Chlorocebus sabaeus INTS9 Integrator complex subunit 9 [A0A0D9RTN6]

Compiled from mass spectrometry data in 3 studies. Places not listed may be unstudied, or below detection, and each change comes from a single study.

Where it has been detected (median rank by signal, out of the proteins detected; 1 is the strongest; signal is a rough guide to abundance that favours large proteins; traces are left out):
Vero E6 cells  #2700 of 5100 (2 studies, 1500 to 3900)
COS-7 cells  #3500 of 7900 (1 study)
Vero E6 cells (Chlorocebus sabaeus with Severe acute respiratory syndrome coronavirus 2)  #3100 of 5200 (2 studies, 2300 to 3800)